Title: Co-purifying proteins of ATPase-dead (E408Q) versus wild-type AFG3L2 in cross-linked human HEK293T cells

The m-AAA protease subunit AFG3L2 uses ATP hydrolysis to unfold and degrade inner-membrane proteins. An E408Q Walker B mutant binds substrates but cannot degrade them, so proteins captured more by the mutant than by the wild-type enzyme are candidate substrates. His-tagged wild-type and mutant AFG3L2 were induced with tetracycline in HEK293T Flp-In T-REx cells, cross-linked with DSP, lysed in digitonin and captured on His-tag magnetic beads.

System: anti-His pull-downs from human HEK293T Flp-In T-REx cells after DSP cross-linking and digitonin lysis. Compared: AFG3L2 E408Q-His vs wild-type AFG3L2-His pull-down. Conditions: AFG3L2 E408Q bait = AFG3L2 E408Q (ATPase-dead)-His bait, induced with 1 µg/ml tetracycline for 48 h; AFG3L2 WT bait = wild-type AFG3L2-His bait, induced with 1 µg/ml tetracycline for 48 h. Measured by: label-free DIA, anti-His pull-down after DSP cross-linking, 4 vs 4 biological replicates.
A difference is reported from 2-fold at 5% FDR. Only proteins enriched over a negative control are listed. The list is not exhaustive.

Of 6553 proteins compared, 23 were higher and 9 lower in “AFG3L2 E408Q bait” than in “AFG3L2 WT bait”.

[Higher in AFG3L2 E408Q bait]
{"symbol": "DECR1", "accession": "Q16698", "protein": "2,4-dienoyl-CoA reductase [(3E)-enoyl-CoA-producing], mitochondrial", "factor": "15-fold", "same direction in": "4/4"}
{"symbol": "CSRP1", "accession": "P21291", "protein": "Cysteine and glycine-rich protein 1", "factor": "8.5-fold", "same direction in": "3/3"}
{"symbol": "SURF1", "accession": "Q15526", "protein": "Surfeit locus protein 1", "factor": "4.4-fold", "same direction in": "4/4"}
{"symbol": "RBP7", "accession": "Q96R05", "protein": "Retinoid-binding protein 7", "factor": "3.9-fold", "same direction in": "4/4"}
{"symbol": "GDF15", "accession": "Q99988", "protein": "Growth/differentiation factor 15", "factor": "3.3-fold", "same direction in": "4/4"}
{"symbol": "SLC25A33", "accession": "Q9BSK2", "protein": "Solute carrier family 25 member 33", "factor": "3.1-fold", "same direction in": "4/4"}
{"symbol": "IFRD1", "accession": "O00458", "protein": "Interferon-related developmental regulator 1", "factor": "3.1-fold", "same direction in": "4/4"}
{"symbol": "NDUFA9", "accession": "Q16795", "protein": "NADH dehydrogenase [ubiquinone] 1 alpha subcomplex subunit 9, mitochondrial", "factor": "3-fold", "same direction in": "4/4"}
{"symbol": "GHITM", "accession": "Q9H3K2", "protein": "Growth hormone-inducible transmembrane protein", "factor": "2.9-fold", "same direction in": "4/4"}
{"symbol": "APLF", "accession": "Q8IW19", "protein": "Aprataxin and PNK-like factor", "factor": "2.7-fold", "same direction in": "4/4"}
{"symbol": "MRS2", "accession": "Q9HD23", "protein": "Magnesium transporter MRS2 homolog, mitochondrial", "factor": "2.7-fold", "same direction in": "4/4"}
{"symbol": "HMOX1", "accession": "P09601", "protein": "Heme oxygenase 1", "factor": "2.7-fold", "same direction in": "4/4"}
{"symbol": "FAM120C", "accession": "Q9NX05", "protein": "Constitutive coactivator of PPAR-gamma-like protein 2", "factor": "2.5-fold", "same direction in": "4/4"}
{"symbol": "LARP6", "accession": "Q9BRS8", "protein": "La-related protein 6", "factor": "2.4-fold", "same direction in": "4/4"}
{"symbol": "PPP1R21", "accession": "Q6ZMI0", "protein": "Protein phosphatase 1 regulatory subunit 21", "factor": "2.2-fold", "same direction in": "4/4"}
{"symbol": "OXA1L", "accession": "Q15070", "protein": "Mitochondrial inner membrane protein OXA1L", "factor": "2.2-fold", "same direction in": "4/4"}
{"symbol": "MUTYH", "accession": "Q9UIF7", "protein": "Adenine DNA glycosylase", "factor": "2.2-fold", "same direction in": "4/4"}
{"symbol": "SDSL", "accession": "Q96GA7", "protein": "Serine dehydratase-like", "factor": "2.1-fold", "same direction in": "4/4"}
{"symbol": "PCK2", "accession": "Q16822", "protein": "Phosphoenolpyruvate carboxykinase [GTP], mitochondrial", "factor": "2.1-fold", "same direction in": "4/4"}
{"symbol": "OCIAD1", "accession": "Q9NX40", "protein": "OCIA domain-containing protein 1", "factor": "2.1-fold", "same direction in": "4/4"}
{"symbol": "CTH", "accession": "P32929", "protein": "Cystathionine gamma-lyase", "factor": "2.1-fold", "same direction in": "4/4"}
{"symbol": "SCAF4", "accession": "O95104", "protein": "SR-related and CTD-associated factor 4", "factor": "2-fold", "same direction in": "4/4"}

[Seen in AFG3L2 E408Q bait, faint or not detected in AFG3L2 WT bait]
{"symbol": "COX15", "accession": "Q7KZN9", "protein name": "Heme A synthase COX15", "replicates detected": "4/4"}

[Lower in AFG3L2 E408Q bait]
{"symbol": "AS3MT", "accession": "Q9HBK9", "protein name": "Arsenite methyltransferase", "factor": "3-fold", "same direction in": "2/2"}
{"symbol": "B3GNTL1", "accession": "Q67FW5", "protein name": "Queuosine-tRNA galactosyltransferase", "factor": "2.9-fold", "same direction in": "3/3"}
{"symbol": "MID1", "accession": "O15344", "protein name": "E3 ubiquitin-protein ligase Midline-1", "factor": "2.8-fold", "same direction in": "4/4"}
{"symbol": "PPTC7", "accession": "Q8NI37", "protein name": "Protein phosphatase PTC7 homolog", "factor": "2.7-fold", "same direction in": "4/4"}
{"symbol": "PDK2", "accession": "Q15119", "protein name": "[Pyruvate dehydrogenase (acetyl-transferring)] kinase isozyme 2, mitochondrial", "factor": "2.4-fold", "same direction in": "4/4"}
{"symbol": "TRMT2B", "accession": "Q96GJ1", "protein name": "tRNA (uracil-5-)-methyltransferase homolog B", "factor": "2.2-fold", "same direction in": "4/4"}
{"symbol": "NIPSNAP3B", "accession": "Q9BS92", "protein name": "Protein NipSnap homolog 3B", "factor": "2.1-fold", "same direction in": "2/2"}
{"symbol": "REEP2", "accession": "Q9BRK0", "protein name": "Receptor expression-enhancing protein 2", "factor": "2.1-fold", "same direction in": "4/4"}
{"symbol": "ETFDH", "accession": "Q16134", "protein name": "Electron transfer flavoprotein-ubiquinone oxidoreductase, mitochondrial", "factor": "2-fold", "same direction in": "4/4"}

The complex I assembly subunit NDUFA9 and the membrane insertase OXA1L are higher on the trapping mutant, which fits their proposed role as AFG3L2 substrates. The stress-inducible proteins GDF15 and HMOX1 are also higher, so expressing the inactive protease may change the cells themselves. Some differences may therefore reflect cellular abundance and not trapping.